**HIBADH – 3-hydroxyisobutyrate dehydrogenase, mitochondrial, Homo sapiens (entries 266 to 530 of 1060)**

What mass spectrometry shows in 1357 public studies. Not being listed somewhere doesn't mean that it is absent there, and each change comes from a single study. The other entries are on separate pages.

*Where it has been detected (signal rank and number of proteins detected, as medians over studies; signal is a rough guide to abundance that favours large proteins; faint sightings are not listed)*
- glomeruli — no. 1100 of 3800 (2 studies, 1000 to 1100)
- SH-SY5Y cells — no. 1500 of 7500 (13 studies, middle half 1200 to 2800)
- UMRC-2 cells — no. 840 of 2400 (1 study)
- DU145 cells — no. 1400 of 6200 (2 studies, 1000 to 1700)
- vertebra bone marrow — no. 1300 of 5400 (1 study)
- colon mucosa — no. 1100 of 3700 (4 studies, 790 to 1400)
- lymph node perfusate — no. 670 of 1500 (1 study)
- urothelial tumor cells — no. 1100 of 3700 (1 study)
- SK-N-BE(2) cells — no. 1400 of 6600 (2 studies, 770 to 2100)
- BJ-5ta cells — no. 1400 of 6400 (1 study)
- colon — no. 1200 of 4400 (7 studies, 980 to 1500)
- A431 cells — no. 1400 of 6200 (4 studies, 820 to 1900)
- foreskin fibroblasts — no. 960 of 3000 (3 studies, 800 to 4200)
- medulloblastoma tumor — no. 1600 of 8300 (1 study)
- chronic lymphocytic leukemia cells — no. 1100 of 3800 (3 studies, 900 to 1200)
- glioblastoma cells — no. 1300 of 5000 (6 studies, 470 to 2400)
- QH cells — no. 1100 of 3500 (1 study)
- UPMD2 cells — no. 1000 of 3200 (1 study)
- WM239A cells — no. 1500 of 7200 (1 study)
- peripheral blood leukemia cells — no. 1300 of 5600 (3 studies, 1000 to 1500)
- Panc-1 cells — no. 1400 of 6200 (6 studies, 940 to 2800)
- SK-N-SH cells (Homo sapiens with West Nile virus) — no. 1000 of 3200 (1 study)
- HPAC cells — no. 1100 of 4100 (2 studies, 910 to 1400)
- PANC-1 and stellate cell co-culture — no. 840 of 2200 (1 study)
- hepatic stellate cells — no. 1400 of 6400 (1 study)
- SK-N-SH cells (Homo sapiens with Japanese encephalitis virus) — no. 1000 of 3200 (1 study)
- HGEK-16 gingival keratinocytes (Homo sapiens with Aggregatibacter aphrophilus with Aggregatibacter actinomycetemcomitans) — no. 1000 of 3300 (1 study)
- HUVEC — no. 1400 of 6300 (6 studies, 960 to 2700)
- meningioma — no. 730 of 1600 (2 studies, 430 to 1000)
- dental pulp stem cells — no. 1200 of 4400 (1 study)
- HFF-1 cells — no. 1200 of 4700 (4 studies, 1000 to 1600)
- mammary epithelial and breast cancer cell lines — no. 1200 of 4300 (1 study)
- pericytes (Homo sapiens with Human immunodeficiency virus 1 with Severe acute respiratory syndrome coronavirus 2) — no. 1500 of 6500 (1 study)
- H226 cells — no. 1000 of 3100 (1 study)
- SK-MEL-2 cells — no. 1500 of 6600 (1 study)
- HK-2 cells — no. 1200 of 4600 (2 studies, 930 to 1600)
- CD4+ T cells — no. 1600 of 7700 (3 studies, 1100 to 4000)
- BeWo b30 cells — no. 1200 of 4000 (1 study)
- 451Lu cells — no. 1200 of 4000 (1 study)
- transplanted colon organoids — no. 1300 of 4700 (1 study)
- SU.86.86 cells — no. 1600 of 7900 (1 study)
- skin organoid epidermis — no. 1600 of 7100 (1 study)
- pancreatic neuroendocrine neoplasm — no. 1500 of 7000 (1 study)
- SNU-387 cells — no. 1500 of 6300 (2 studies, 780 to 2200)
- SiHa cells (Homo sapiens with Human papillomavirus type 16) — no. 1200 of 3900 (1 study)
- CD4+ CAR-T cells — no. 1300 of 5100 (1 study)
- NB4 cells — no. 1300 of 4900 (2 studies, 780 to 1800)
- SW1463 cells — no. 1700 of 8600 (1 study)
- HMEC-1 cells — no. 1100 of 3300 (1 study)
- hTERT-BJ-5ta fibroblasts — no. 900 of 2300 (1 study)
- carotid artery — no. 870 of 2200 (1 study)
- sensorimotor cortex — no. 1100 of 3200 (1 study)
- lung — no. 1200 of 4000 (8 studies, middle half 940 to 1400)
- lymph node — no. 840 of 2000 (1 study)
- testis — no. 1200 of 3900 (2 studies, 1000 to 1300)
- skin — no. 1100 of 3400 (9 studies, middle half 1000 to 1800)
- liver microtissues — no. 680 of 1300 (1 study)
- SUM159PT cells — no. 1400 of 5600 (6 studies, 410 to 2300)
- pancreatic islets — no. 1300 of 4700 (3 studies, 990 to 2000)
- iPSC-derived midbrain dopaminergic neurons — no. 1600 of 6800 (2 studies, 1100 to 2000)
- bronchoalveolar lavage fluid — no. 1300 of 4600 (1 study)
- tumor — no. 1500 of 6200 (1 study)
- coronary artery smooth muscle cells — no. 1100 of 3600 (2 studies, 920 to 1400)
- LPS141 cells — no. 1600 of 6600 (1 study)
- AC16 cells — no. 1500 of 6500 (2 studies, 1000 to 2100)
- hTERT RPE-1 cells — no. 1600 of 7100 (3 studies, 1500 to 3400)
- SCaBER cells — no. 1400 of 5400 (1 study)
- NCI-H929 cells — no. 1800 of 8500 (1 study)
- H460 cells — no. 1300 of 4800 (2 studies, 1200 to 1400)
- PeTa cells — no. 1200 of 3700 (1 study)
- amniotic fluid cells — no. 1000 of 2700 (1 study)
- temporal lobe — no. 1200 of 3800 (1 study)
- bone marrow plasma cells — no. 1400 of 4900 (2 studies, 760 to 2000)
- H441 cells — no. 1700 of 7600 (3 studies, 1200 to 2000)
- H1975 cells — no. 1100 of 3000 (1 study)
- iPSC-derived cardiac cells — no. 1600 of 6800 (1 study)
- glioblastoma tumor — no. 1100 of 3100 (1 study)
- U2OS cells — no. 1400 of 4800 (20 studies, middle half 990 to 2200)
- A431/CCKBR cells — no. 1200 of 3500 (1 study)
- Hep3B2.1-7 cells — no. 1600 of 6600 (1 study)
- U-87 MG cells — no. 1700 of 7400 (3 studies, 880 to 2300)
- HSMM-C3 cells — no. 1300 of 4100 (1 study)
- OVSAHO cells — no. 1400 of 5000 (1 study)
- HEK293A cells — no. 1300 of 4400 (1 study)
- MCF10A cells — no. 1300 of 4500 (10 studies, middle half 1000 to 1900)
- aortic valve — no. 1200 of 3800 (1 study)
- ovarian carcinoma — no. 1300 of 4400 (1 study)
- T-ALL cells — no. 1400 of 4800 (2 studies, 820 to 1900)
- HD-MB03 cells — no. 1300 of 4300 (2 studies)
- SQ20B cells — no. 1100 of 3200 (1 study)
- cancer-associated fibroblasts — no. 1600 of 6700 (2 studies, 1300 to 2000)
- Caco-2 cells (Homo sapiens with Severe acute respiratory syndrome coronavirus 2) — no. 1400 of 5100 (4 studies, 1100 to 2200)
- HEK293 Flp-In cells — no. 1800 of 8400 (1 study)
- conventional CD4+ T cells — no. 1100 of 3000 (1 study)
- bile duct — no. 1400 of 4600 (1 study)
- OE33 cells — no. 1300 of 4600 (2 studies, 1000 to 1700)
- pericytes — no. 1600 of 6500 (1 study)
- MelJuSo cells — no. 1400 of 5000 (2 studies, 1100 to 1700)
- duodenum — no. 680 of 1200 (1 study)
- MCF7-TR cells — no. 710 of 1300 (1 study)
- cardiac fibroblasts — no. 1100 of 3200 (2 studies, 910 to 1400)
- melanoma — no. 1700 of 7300 (3 studies, 1500 to 1800)
- TT cells — no. 1800 of 8100 (1 study)
- peripheral blood mononuclear cells — no. 1500 of 5900 (5 studies, 1100 to 2400)
- T24 cells — no. 1500 of 5700 (3 studies, 940 to 2500)
- HEK293T cells (Homo sapiens with Severe acute respiratory syndrome coronavirus 2) — no. 1500 of 5200 (1 study)
- RCC4 cells — no. 1600 of 6300 (1 study)
- HFF cells infected with parasites (Toxoplasma gondii with Homo sapiens) — no. 1300 of 4000 (1 study)
- dermal interstitial fluid — no. 720 of 1300 (1 study)
- A549 cells (Homo sapiens with Influenza B virus) — no. 1500 of 5300 (1 study)
- A549 cells (Homo sapiens with Simian adenovirus Y25 with Severe acute respiratory syndrome coronavirus 2) — no. 1600 of 6400 (1 study)
- CD3+ T cells — no. 1100 of 3100 (1 study)
- mature monocyte-derived dendritic cells (Homo sapiens with human herpesvirus 2) — no. 1300 of 3800 (1 study)
- alveolar type 2 epithelial cells — no. 1000 of 2600 (1 study)
- astrocytes (Homo sapiens with Human immunodeficiency virus 1 with Severe acute respiratory syndrome coronavirus 2) — no. 1500 of 5600 (1 study)
- A549-ACE2 cells (Homo sapiens with Severe acute respiratory syndrome-related coronavirus) — no. 1500 of 5700 (1 study)
- neuroblastoma cells — no. 810 of 1600 (3 studies, 300 to 2400)
- glioma stem cells — no. 1700 of 7000 (3 studies, 1400 to 1900)
- monocyte-derived mature dendritic cells (Homo sapiens with Human alphaherpesvirus 2) — no. 1300 of 3900 (1 study)
- Huh7 cells — no. 1800 of 7300 (10 studies, middle half 1500 to 2200)
- monocyte-derived mature dendritic cells — no. 1300 of 3900 (1 study)
- trigeminal ganglion — no. 980 of 2300 (1 study)
- mature monocyte-derived dendritic cells (Homo sapiens with human herpesvirus 1) — no. 1300 of 3800 (1 study)
- MKL-1 cells (Homo sapiens with Merkel cell polyomavirus) — no. 1300 of 3900 (1 study)
- CD4+CCR6+ T cells — no. 1500 of 5000 (1 study)
- tumor pericytes — no. 1600 of 5600 (1 study)
- mammary gland — no. 640 of 950 (1 study)
- mature monocyte-derived dendritic cells — no. 1300 of 3800 (1 study)
- Hs 578T cells — no. 1600 of 5800 (1 study)
- JSQ-3 cells — no. 1200 of 3300 (1 study)
- brainstem — no. 1300 of 4000 (1 study)
- meibomian gland carcinoma cells — no. 1300 of 3800 (1 study)
- NCI-H23 cells — no. 1600 of 6100 (2 studies, 1400 to 1900)
- HEK293T cells — no. 1500 of 5400 (44 studies, middle half 1200 to 2100)
- NB1 cells — no. 1900 of 8300 (2 studies, 1000 to 2800)
- N/TERT keratinocytes — no. 1500 of 4700 (1 study)
- Huh7 xenograft tumor (Homo sapiens with Mus musculus) — no. 1400 of 4400 (1 study)
- fibroblastic foci — no. 1100 of 2700 (1 study)
- BEAS-2B cells — no. 1500 of 5100 (2 studies, 1000 to 2000)
- OVCAR-8 cells — no. 1700 of 6000 (3 studies, 1500 to 2900)
- A2780 cells — no. 1700 of 6100 (4 studies, 640 to 2300)
- lymphoma cell lines — no. 2000 of 9100 (1 study)
- Caki-1 cells — no. 750 of 1200 (1 study)
- KYSE-270 cells — no. 2000 of 8300 (1 study)
- PNT1A cells — no. 1600 of 5300 (1 study)
- A549 cells (Homo sapiens with Severe acute respiratory syndrome coronavirus 2) — no. 1400 of 4100 (4 studies, 1100 to 1800)
- CD8+ T cells — no. 1100 of 2600 (3 studies, 780 to 1600)
- trophectoderm stem cells — no. 1200 of 3000 (1 study)
- BE(2)-C cells — no. 1600 of 5400 (2 studies, 1200 to 2000)
- NCM460 cells — no. 790 of 1300 (1 study)
- brainstem organoids — no. 1200 of 3000 (1 study)
- colon cancer cells — no. 1700 of 6100 (1 study)
- NCI-H1650 cells — no. 1300 of 3300 (1 study)
- DLD-1 cells — no. 1500 of 4600 (7 studies, 1100 to 2300)
- NCI-H838 cells — no. 1200 of 3100 (1 study)
- OVCAR-3 cells — no. 1900 of 7300 (3 studies, 1400 to 2600)
- A375 cells — no. 1700 of 5900 (14 studies, middle half 1100 to 2600)
- SKOV3-IP1 cells — no. 1700 of 6300 (1 study)
- BT-549 cells — no. 1700 of 5900 (4 studies, 940 to 3100)
- esophagus — no. 1500 of 4700 (2 studies, 1300 to 1700)
- iPSC-derived podocytes — no. 1300 of 3400 (1 study)
- HL-60 cells — no. 1600 of 5500 (4 studies, 1000 to 1900)
- monocyte-derived mature dendritic cells (Homo sapiens with Human alphaherpesvirus 1) — no. 1400 of 3900 (1 study)
- SW1710 cells — no. 1100 of 2500 (1 study)
- cerebral organoids — no. 1600 of 5400 (9 studies, middle half 1000 to 1700)
- pancreatic tumor — no. 1600 of 5100 (4 studies, 1400 to 2300)
- nasal epithelium ALI culture (Homo sapiens with Severe acute respiratory syndrome coronavirus 2) — no. 1400 of 4300 (1 study)
- IMR-90 cells — no. 1900 of 7500 (1 study)
- IGROV1 cells — no. 1600 of 5200 (1 study)
- umbilical vein endothelial cells — no. 1600 of 5400 (5 studies, 1100 to 2600)
- MDA-MB-231 cells — no. 1500 of 4700 (34 studies, middle half 1100 to 2000)
- middle temporal gyrus — no. 1300 of 3200 (1 study)
- bladder cancer cell lines — no. 1600 of 4900 (1 study)
- pancreatic ductal adenocarcinoma xenograft (Homo sapiens with Mus musculus) — no. 1200 of 2800 (1 study)
- MKN45 cells — no. 1100 of 2400 (1 study)
- 1321N1 cells — no. 2300 of 11000 (1 study)
- cartilage chondrocytes — no. 1200 of 3100 (1 study)
- CD34+ bone marrow cells — no. 1400 of 4100 (1 study)
- Hs 766T cells — no. 1200 of 2700 (1 study)
- KM12 cells — no. 1800 of 6700 (1 study)
- RPE1 cells — no. 1400 of 3800 (4 studies, 980 to 2100)
- MV4-11 cells — no. 1800 of 6300 (6 studies, 1000 to 2500)
- pelvis bone marrow — no. 1700 of 5500 (1 study)
- iPSC-derived midbrain progenitor cells — no. 1800 of 6700 (1 study)
- astrocytes (Homo sapiens with Severe acute respiratory syndrome coronavirus 2) — no. 1700 of 5600 (1 study)
- B-ALL cells — no. 960 of 1800 (1 study)
- endothelial colony forming cells — no. 2100 of 8300 (1 study)
- LX-2 cells — no. 1900 of 7300 (2 studies, 1900 to 2000)
- T-REx-293 cells — no. 1900 of 7100 (2 studies, 1700 to 2100)
- SK-HEP-1 cells — no. 1400 of 3600 (1 study)
- internal thoracic artery endothelial cells — no. 1200 of 3000 (1 study)
- urothelial tumoroids — no. 1400 of 3800 (1 study)
- SW480 cells — no. 1900 of 7200 (6 studies, 660 to 3600)
- epithelium overlying fibroblastic foci — no. 1100 of 2500 (1 study)
- olfactory mucosa — no. 1300 of 3300 (1 study)
- meninges — no. 1200 of 2800 (2 studies, 570 to 1800)
- KGN cells — no. 1500 of 4100 (3 studies, 670 to 1500)
- astrocytes — no. 1700 of 5600 (1 study)
- MEG-01 cells — no. 2000 of 7300 (2 studies, 1900 to 2000)
- U1 cells (Homo sapiens with Human immunodeficiency virus 1) — no. 1800 of 6400 (1 study)
- Capan-2 cells — no. 1100 of 2400 (3 studies, 490 to 1400)
- SCC-25 cells — no. 1300 of 3300 (1 study)
- SK-N-BE(2)-C cells — no. 1600 of 4700 (1 study)
- Flp-In T-REx 293 cells — no. 2100 of 8300 (1 study)
- Kasumi-1 cells — no. 1600 of 4500 (3 studies, 690 to 2000)
- WaGa cells (Homo sapiens with Merkel cell polyomavirus) — no. 1500 of 4200 (1 study)
- ACH-3P cells — no. 1200 of 2600 (1 study)
- fibroblasts — no. 1800 of 5700 (6 studies, 1200 to 2700)
- epidermal keratinocytes — no. 1100 of 2100 (2 studies, 790 to 1300)
- liver endothelial cells — no. 2200 of 8400 (1 study)
- hippocampus — no. 1500 of 4100 (3 studies, 1100 to 1500)
- oral squamous cell carcinoma — no. 1600 of 4600 (1 study)
- MKN cells — no. 1100 of 2200 (1 study)
- pancreatic stroma — no. 1700 of 5300 (1 study)
- ReN-derived astrocytes — no. 1100 of 2300 (1 study)
- HBEC3-KT cells — no. 1600 of 4600 (1 study)
- pluripotent stem cells — no. 1800 of 5600 (1 study)
- BT12 cells — no. 1100 of 2400 (1 study)
- nasal epithelium ALI culture — no. 1600 of 4300 (1 study)
- WPMY-1 cells — no. 1300 of 3100 (1 study)
- rectal cancer — no. 1500 of 4000 (1 study)
- C-28/I2 cells — no. 1500 of 3800 (1 study)
- HGEK-16 gingival keratinocytes (Homo sapiens with Aggregatibacter aphrophilus) — no. 1400 of 3300 (1 study)
- MRC-5 cells (Homo sapiens with Simian adenovirus Y25 with Severe acute respiratory syndrome coronavirus 2) — no. 1800 of 5900 (1 study)
- HT-29 cells — no. 2000 of 7100 (6 studies, 800 to 3300)
- SK-N-SH cells (Homo sapiens with Severe acute respiratory syndrome coronavirus 2) — no. 1600 of 4600 (1 study)
- RPMI-8226 cells — no. 1900 of 6200 (2 studies, 1700 to 2100)
- LNCaP-abl cells — no. 1000 of 1900 (1 study)
- tonsil — no. 1400 of 3600 (2 studies, 1200 to 1700)
- Huh7 cells (Homo sapiens with Severe acute respiratory syndrome coronavirus 2) — no. 1800 of 5900 (2 studies, 1400 to 2300)
- keratinocytes — no. 1500 of 4100 (6 studies, 520 to 2400)
- MRC-5 cells — no. 1900 of 5900 (1 study)
- Huh7 cells (Homo sapiens with SARS coronavirus) — no. 2000 of 6500 (1 study)
- HEK293 cells — no. 1900 of 6000 (45 studies, middle half 1400 to 2300)
- SNU-C5 cells (Homo sapiens with Escherichia coli) — no. 2300 of 9100 (1 study)
- regulatory T cells — no. 1400 of 3100 (1 study)
- B cells — no. 1200 of 2400 (2 studies, 880 to 1500)
- cytotrophoblast progenitor cells — no. 1300 of 2900 (1 study)
- aortic endothelial cells — no. 1900 of 6100 (2 studies, 1700 to 2200)
- metastatic pancreatic ductal adenocarcinoma tumor — no. 2100 of 7000 (1 study)
- appendix — no. 1100 of 2000 (1 study)
- iPS cells — no. 1500 of 3800 (4 studies, 1400 to 1700)
- brain organoids (Homo sapiens with Oropouche virus) — no. 1800 of 5200 (1 study)
- ML-2 cells — no. 1900 of 5800 (1 study)
- MEL202 R625G-DEG cells — no. 2200 of 7900 (1 study)
- cardiac endothelial cells — no. 2300 of 8400 (1 study)
- CHLA-266 cells — no. 1300 of 2700 (1 study)
- HMy2.C1R cells — no. 2200 of 7700 (1 study)
- kidney endothelial cells — no. 2300 of 8500 (1 study)
- melanoma tumor — no. 1300 of 2700 (1 study)
- induced pluripotent stem cells — no. 2200 of 7700 (16 studies, middle half 1800 to 3200)
- dentate gyrus — no. 1700 of 4900 (1 study)
- infrarenal aorta — no. 1200 of 2300 (1 study)
- neuroepithelial stem cells — no. 1400 of 3200 (1 study)
- Expi293F cells — no. 1500 of 3400 (1 study)
- ERα-CALUX cells — no. 1700 of 4700 (1 study)
- naive B cells — no. 1400 of 3300 (2 studies, 920 to 2000)
- SW620 cells — no. 2000 of 6500 (5 studies, 1200 to 4500)
- OCI-AML3 cells — no. 1700 of 4300 (3 studies, 750 to 2000)
- HCT116 cells — no. 1900 of 5700 (29 studies, middle half 1700 to 2600)
- SNU-C5 cells — no. 2200 of 8000 (1 study)
- pancreatic cancer cells — no. 2000 of 6300 (3 studies, 580 to 2900)
- OECM-1 cells — no. 2100 of 6700 (1 study)
- OV231 cells — no. 2100 of 7200 (1 study)
- HFFF-TERT fibroblasts (Homo sapiens with Human betaherpesvirus 5) — no. 2100 of 7000 (2 studies, 2100 to 2200)